# Serine/threonine-protein kinase Sgk1 (Sgk1), Mus musculus [Q9WVC6]

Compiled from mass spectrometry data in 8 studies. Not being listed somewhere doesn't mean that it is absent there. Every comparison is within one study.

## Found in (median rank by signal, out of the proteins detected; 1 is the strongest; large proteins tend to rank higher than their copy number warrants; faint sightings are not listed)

  gonadal white adipocytes  rank 4000 of 7600 (1 study)
  embryonic stem cells  rank 4200 of 7000 (2 studies, 3500 to 4900)
  glomeruli  rank 5500 of 9700 (1 study)

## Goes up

  8-cell embryo vs 4-cell embryo [mouse oocytes and preimplantation embryos]: quantified only in 8-cell (n=3)
  liver-specific Lonp1 knockout vs wild type [liver of mice]: quantified only in Lonp1 knockout (n=3)

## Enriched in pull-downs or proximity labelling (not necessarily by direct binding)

  FLAG-Eif4a2 PTC pull-down vs empty FLAG vector [anti-FLAG pull-downs from Eif4a2-knockout mouse embryonic stem cells]: 4.8x (n=3)

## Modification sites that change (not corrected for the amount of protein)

  S401 phosphorylation (Q9WVC6): HBSS starvation (1 h) vs fed DMEM, in ULK1-re-expressing cells [ULK1/ULK2 double knockout mouse embryonic fibroblasts]: 8.8x lower (n=5)